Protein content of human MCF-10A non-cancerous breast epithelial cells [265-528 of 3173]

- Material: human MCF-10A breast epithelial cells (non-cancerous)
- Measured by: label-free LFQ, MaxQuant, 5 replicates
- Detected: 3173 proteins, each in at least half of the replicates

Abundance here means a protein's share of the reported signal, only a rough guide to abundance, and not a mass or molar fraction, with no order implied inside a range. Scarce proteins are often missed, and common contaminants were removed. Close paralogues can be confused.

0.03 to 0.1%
- A0A1W2PNV4 – Actin-related protein 2/3 complex subunit 1A
- A0A384MDZ8 – Alpha-aminoadipic semialdehyde dehydrogenase
- A2ML1 – Alpha-2-macroglobulin-like protein 1
- ACADVL – Very long-chain specific acyl-CoA dehydrogenase, mitochondrial
- ACAT1 – Acetyl-CoA acetyltransferase, mitochondrial
- ACLY – ATP-citrate synthase
- ACO2 – Aconitate hydratase, mitochondrial
- ACSL1 – Long-chain-fatty-acid--CoA ligase 1
- ACTR1A – Alpha-centractin
- AHCTF1 – Protein ELYS
- AHCY – Adenosylhomocysteinase
- AK2 – Adenylate kinase 2, mitochondrial
- ANK3 – Ankyrin-3
- ANP32A – Acidic leucine-rich nuclear phosphoprotein 32 family member A
- ANXA11 – Annexin A11
- ANXA4 – Annexin A4
- APRT – Adenine phosphoribosyltransferase
- ARF4 – ADP-ribosylation factor 4
- ARF5 – ADP-ribosylation factor 5
- ARL6IP5 – PRA1 family protein 3
- ARPC1B – Actin-related protein 2/3 complex subunit 1B
- ARPC2 – Actin-related protein 2/3 complex subunit 2
- ARPC3 – Actin-related protein 2/3 complex subunit 3
- ARPC4 – Actin-related protein 2/3 complex subunit 4
- ARPC5 – Actin-related protein 2/3 complex subunit 5
- ATP1A1 – Sodium/potassium-transporting ATPase subunit alpha-1
- ATP2A2 – Sarcoplasmic/endoplasmic reticulum calcium ATPase 2
- ATP5F1C – ATP synthase F(1) complex subunit gamma, mitochondrial
- ATP5F1D – ATP synthase F(1) complex subunit delta, mitochondrial
- ATP5PB – ATP synthase peripheral stalk subunit b, mitochondrial
- ATP5PD – ATP synthase peripheral stalk subunit d, mitochondrial
- ATP5PO – ATP synthase peripheral stalk subunit OSCP, mitochondrial
- B2R7Y0 – cDNA, FLJ93654, highly similar to Homo sapiens serpin peptidase inhibitor, clade B (ovalbumin), member 2 (SERPINB2), mRNA
- B2RDE8 – cDNA, FLJ96580, highly similar to Homo sapiens hepatoma-derived growth factor (high-mobility group protein 1-like) (HDGF), mRNA
- B4DKV4 – cDNA FLJ60647, highly similar to Keratin, type II cytoskeletal 6B
- B7Z992 – Gelsolin
- CA9 – Carbonic anhydrase 9
- CAND1 – Cullin-associated NEDD8-dissociated protein 1
- CAPN1 – Calpain-1 catalytic subunit
- CAPN2 – Calpain-2 catalytic subunit
- CAPZA1 – F-actin-capping protein subunit alpha-1
- CAPZA2 – F-actin-capping protein subunit alpha-2
- CAPZB – F-actin-capping protein subunit beta
- CAST – Calpastatin
- CAV1 – Caveolin-1
- CAVIN1 – Caveolae-associated protein 1
- CBR1 – Carbonyl reductase [NADPH] 1
- CCT2 – T-complex protein 1 subunit beta
- CCT4 – T-complex protein 1 subunit delta
- CCT5 – T-complex protein 1 subunit epsilon
- CCT6A – T-complex protein 1 subunit zeta
- CCT7 – T-complex protein 1 subunit eta
- CCT8 – T-complex protein 1 subunit theta
- CD44 – CD44 antigen
- CD9 – CD9 antigen
- CDC42 – Cell division control protein 42 homolog
- CKAP4 – Cytoskeleton-associated protein 4
- CLTB – Clathrin light chain B
- CMPK1 – UMP-CMP kinase
- COX4I1 – Cytochrome c oxidase subunit 4 isoform 1, mitochondrial
- COX7A2 – Cytochrome c oxidase subunit 7A2, mitochondrial
- CSRP1 – Cysteine and glycine-rich protein 1
- CTNNA1 – Catenin alpha-1
- CTSB – Cathepsin B
- CTTN – Src substrate cortactin
- CYB5R1 – NADH-cytochrome b5 reductase 1
- CYB5R3 – NADH-cytochrome b5 reductase 3
- CYC1 – Cytochrome c1, heme protein, mitochondrial
- CYCS – Cytochrome c
- CYFIP1 – Cytoplasmic FMR1-interacting protein 1
- DDOST – Dolichyl-diphosphooligosaccharide--protein glycosyltransferase 48 kDa subunit
- DDX39B – Spliceosome RNA helicase DDX39B
- DDX3X – ATP-dependent RNA helicase DDX3X
- DDX5 – Probable ATP-dependent RNA helicase DDX5
- DDX54 – ATP-dependent RNA helicase DDX54
- DECR1 – 2,4-dienoyl-CoA reductase [(3E)-enoyl-CoA-producing], mitochondrial
- DHX9 – ATP-dependent RNA helicase A
- DLD – Dihydrolipoyl dehydrogenase, mitochondrial
- DLST – Dihydrolipoyllysine-residue succinyltransferase component of 2-oxoglutarate dehydrogenase complex, mitochondrial
- DPYSL2 – Dihydropyrimidinase-related protein 2
- DSG3 – Desmoglein-3
- DSTN – Destrin
- DYNC1H1 – Cytoplasmic dynein 1 heavy chain 1
- EBP – 3-beta-hydroxysteroid-Delta(8),Delta(7)-isomerase
- ECHS1 – Enoyl-CoA hydratase, mitochondrial
- EFL1 – Elongation factor-like GTPase 1
- EIF1 – Eukaryotic translation initiation factor 1
- EIF4H – Eukaryotic translation initiation factor 4H
- EIF6 – Eukaryotic translation initiation factor 6
- EPPK1 – Epiplakin
- EPRS1 – Bifunctional glutamate/proline--tRNA ligase
- ERH – Enhancer of rudimentary homolog
- ERO1A – ERO1-like protein alpha
- ERP29 – Endoplasmic reticulum resident protein 29
- ESD – S-formylglutathione hydrolase
- ESYT1 – Extended synaptotagmin-1
- ETFA – Electron transfer flavoprotein subunit alpha, mitochondrial
- ETFB – Electron transfer flavoprotein subunit beta
- FAM162A – Protein FAM162A
- FH – Fumarate hydratase, mitochondrial
- FKBP4 – Peptidyl-prolyl cis-trans isomerase FKBP4
- FKBP5 – Peptidyl-prolyl cis-trans isomerase FKBP5
- FUS – RNA-binding protein FUS
- GANAB – Neutral alpha-glucosidase AB
- GNB1 – Guanine nucleotide-binding protein G(I)/G(S)/G(T) subunit beta-1
- GPX1 – Glutathione peroxidase 1
- GRHPR – Glyoxylate reductase/hydroxypyruvate reductase
- GSTK1 – Glutathione S-transferase kappa 1
- H1-0 – Histone H1.0
- HADH – Hydroxyacyl-coenzyme A dehydrogenase, mitochondrial
- HADHB – Trifunctional enzyme subunit beta, mitochondrial
- HEL-S-273 – Epididymis secretory protein Li 273
- HNRNPA0 – Heterogeneous nuclear ribonucleoprotein A0
- HSD17B12 – Very-long-chain 3-oxoacyl-CoA reductase
- HSPA4 – Heat shock 70 kDa protein 4
- IARS2 – Isoleucine--tRNA ligase, mitochondrial
- IDH1 – Isocitrate dehydrogenase [NADP] cytoplasmic
- ILF2 – Interleukin enhancer-binding factor 2
- ILF3 – Interleukin enhancer-binding factor 3
- ITGA6 – Integrin alpha-6
- ITGB1 – Integrin beta-1
- ITGB4 – Integrin beta-4
- ITGB6 – Integrin beta-6
- KPNB1 – Importin subunit beta-1
- LASP1 – LIM and SH3 domain protein 1
- LMAN1 – Protein ERGIC-53
- LRRC59 – Leucine-rich repeat-containing protein 59
- LTA4H – Leukotriene A-4 hydrolase
- MACROH2A1 – Core histone macro-H2A.1
- MAP4 – Microtubule-associated protein 4
- MARCKS – Myristoylated alanine-rich C-kinase substrate
- MATR3 – Matrin-3
- MT-CO2 – Cytochrome c oxidase subunit 2
- MVP – Major vault protein
- MYOF – Myoferlin
- NACA – Nascent polypeptide-associated complex subunit alpha, muscle-specific form
- NAP1L1 – Nucleosome assembly protein 1-like 1
- NMES1 – Normal mucosa of esophagus-specific gene 1 protein
- NONO – Non-POU domain-containing octamer-binding protein
- NPC2 – NPC intracellular cholesterol transporter 2
- NPEPPS – Puromycin-sensitive aminopeptidase
- NUCKS1 – Nuclear ubiquitous casein and cyclin-dependent kinase substrate 1
- PA2G4 – Proliferation-associated protein 2G4
- PABPC1 – Polyadenylate-binding protein 1
- PAFAH1B2 – Platelet-activating factor acetylhydrolase IB subunit alpha2
- PAICS – Bifunctional phosphoribosylaminoimidazole carboxylase/phosphoribosylaminoimidazole succinocarboxamide synthetase
- PCBP2 – Poly(rC)-binding protein 2
- PDCD6IP – Programmed cell death 6-interacting protein
- PDHA1 – Pyruvate dehydrogenase E1 component subunit alpha, somatic form, mitochondrial
- PDIA4 – Protein disulfide-isomerase A4
- PFKL – ATP-dependent 6-phosphofructokinase, liver type
- PFKP – ATP-dependent 6-phosphofructokinase, platelet type
- PFN2 – Profilin
- PGD – 6-phosphogluconate dehydrogenase, decarboxylating
- PGM1 – Phosphoglucomutase-1
- PGM2 – Phosphopentomutase
- PHB1 – Prohibitin 1
- PHB2 – Prohibitin-2
- PLS3 – Plastin-3
- PNP – Purine nucleoside phosphorylase
- PPA2 – Inorganic pyrophosphatase 2, mitochondrial
- PPP1CA – Serine/threonine-protein phosphatase PP1-alpha catalytic subunit
- PPP1CB – Serine/threonine-protein phosphatase PP1-beta catalytic subunit
- PPP2R1A – Serine/threonine-protein phosphatase 2A 65 kDa regulatory subunit A alpha isoform
- PRDX4 – Peroxiredoxin-4
- PRKCSH – Glucosidase 2 subunit beta
- PSMA5 – Proteasome subunit alpha type-5
- PSMA6 – Proteasome subunit alpha type-6
- PSMB1 – Proteasome subunit beta type-1
- PSMB4 – Proteasome subunit beta type-4
- PYGL – Glycogen phosphorylase, liver form
- RAB11B – Ras-related protein Rab-11B
- RAB14 – Ras-related protein Rab-14
- RAB1A – Ras-related protein Rab-1A
- RAC1/RAC3 – Ras-related C3 botulinum toxin substrate 1
- RAD23B – UV excision repair protein RAD23 homolog B
- RANBP1 – Ran-specific GTPase-activating protein
- RBMX – RNA-binding motif protein, X chromosome
- RHOC – Rho-related GTP-binding protein RhoC
- RNPEP – Aminopeptidase B
- RPL13A – Large ribosomal subunit protein uL13
- RPL14 – Large ribosomal subunit protein eL14
- RPL18A – Large ribosomal subunit protein eL20
- RPL32 – Large ribosomal subunit protein eL32
- RPL35A – Large ribosomal subunit protein eL33
- RPL36AL – Ribosomal protein eL42-like
- RPL37A – Large ribosomal subunit protein eL43
- RPL38 – Large ribosomal subunit protein eL38
- RPL5 – Large ribosomal subunit protein uL18
- RPL9 – Large ribosomal subunit protein uL6
- RPN1 – Dolichyl-diphosphooligosaccharide--protein glycosyltransferase subunit 1
- RPS11 – Small ribosomal subunit protein uS17
- RPS13 – Small ribosomal subunit protein uS15
- RPS15A – Small ribosomal subunit protein uS8
- RPS16 – Small ribosomal subunit protein uS9
- RPS17 – Small ribosomal subunit protein eS17
- RPS23 – Small ribosomal subunit protein uS12
- RPS24 – Small ribosomal subunit protein eS24
- RPS29 – Small ribosomal subunit protein uS14
- S100A13 – Protein S100-A13
- SCEL – Sciellin
- SDC1 – Syndecan-1
- SDHA – Succinate dehydrogenase [ubiquinone] flavoprotein subunit, mitochondrial
- SEPTIN2 – Septin-2
- SERPINB1 – Leukocyte elastase inhibitor
- SERPINB6 – Serpin B6
- SERPINH1 – Serpin H1
- SFPQ – Splicing factor, proline- and glutamine-rich
- SFXN1 – Sideroflexin-1
- SH3BGRL3 – SH3 domain-binding glutamic acid-rich-like protein 3
- SHMT2 – Serine hydroxymethyltransferase, mitochondrial
- SLC25A5 – ADP/ATP translocase 2
- SLC3A2 – Amino acid transporter heavy chain SLC3A2
- SMARCC2 – SWI/SNF complex subunit SMARCC2
- SNRPC – U1 small nuclear ribonucleoprotein C
- SNRPD2 – Small nuclear ribonucleoprotein Sm D2
- SNRPD3 – Small nuclear ribonucleoprotein Sm D3
- SPTAN1 – Spectrin alpha chain, non-erythrocytic 1
- SQOR – Sulfide:quinone oxidoreductase, mitochondrial
- SRP9 – Signal recognition particle 9 kDa protein
- SRSF2 – Serine/arginine-rich splicing factor 2
- SRSF3 – Serine/arginine-rich splicing factor 3
- SRSF6 – Serine/arginine-rich splicing factor 6
- SRSF7 – Serine/arginine-rich splicing factor 7
- SSBP1 – Single-stranded DNA-binding protein, mitochondrial
- ST13/ST13P5 – Hsc70-interacting protein
- STAM – Signal transducing adapter molecule 1
- STIP1 – Stress-induced-phosphoprotein 1
- SUMO2 – Small ubiquitin-related modifier 2
- SWAP70 – Switch-associated protein 70
- SYNCRIP – Heterogeneous nuclear ribonucleoprotein Q
- SYNE2 – Nesprin-2
- TACSTD2 – Tumor-associated calcium signal transducer 2
- TALDO1 – Transaldolase
- TBCA – Tubulin-specific chaperone A
- TCP1 – T-complex protein 1 subunit alpha
- TJP1 – Tight junction protein 1
- TLN1 – Talin-1
- TMED10 – Transmembrane emp24 domain-containing protein 10
- TMED2 – Transmembrane emp24 domain-containing protein 2
- TMED9 – Transmembrane emp24 domain-containing protein 9
- TPM4 – Tropomyosin alpha-4 chain
- TRAP1 – Heat shock protein 75 kDa, mitochondrial
- TRIM28 – Transcription intermediary factor 1-beta
- TRIM29 – Tripartite motif-containing protein 29
- TSPO – Translocator protein
- TUBA4A – Tubulin alpha-4A chain
- TUBB3 – Tubulin beta-3 chain
- TUFM – Elongation factor Tu, mitochondrial
- TXNDC17 – Thioredoxin domain-containing protein 17
- U2AF2 – Splicing factor U2AF 65 kDa subunit
- UBE2D3/UBE2D2 – Ubiquitin-conjugating enzyme E2 D3
- UBE2N – Ubiquitin-conjugating enzyme E2 N
- UGP2 – UTP--glucose-1-phosphate uridylyltransferase
- UQCRC1 – Cytochrome b-c1 complex subunit 1, mitochondrial
- UQCRC2 – Cytochrome b-c1 complex subunit 2, mitochondrial
- VCL – Vinculin
- VDAC3 – Non-selective voltage-gated ion channel VDAC3
- WDR1 – WD repeat-containing protein 1
- XRCC5 – X-ray repair cross-complementing protein 5
- XRCC6 – X-ray repair cross-complementing protein 6
- YBX1 – Y-box-binding protein 1
- YWHAH – 14-3-3 protein eta
- ZNF185 – Zinc finger protein 185 with LIM domain